## Library-matched metabolites in cell pellets of Fischerella muscicola PCC 7414

Fischerella muscicola is a true-branching, heterocyst-forming cyanobacterium, best known for producing indole alkaloids of the hapalindole family. Cells from shaking-flask cultures were harvested by centrifugation and extracted in 80% methanol. The extracts were analysed by untargeted LC-MS/MS with spectral library matching.

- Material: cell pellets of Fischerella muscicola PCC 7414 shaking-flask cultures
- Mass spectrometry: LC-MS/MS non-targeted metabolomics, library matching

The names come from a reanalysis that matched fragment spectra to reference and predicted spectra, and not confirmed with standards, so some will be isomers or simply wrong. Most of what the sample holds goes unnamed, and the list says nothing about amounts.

- Arginine
- Biopterin
- Ergothioneine
- gamma-Glutamylmethionine
- Glu-Tyr
- Lumazine
- Lumichrome

Ergothioneine, an antioxidant that cyanobacteria can synthesise themselves, was matched in these cells, as were pteridines such as biopterin and lumazine. Apart from these, the matches are mostly small primary metabolites such as arginine and short peptides.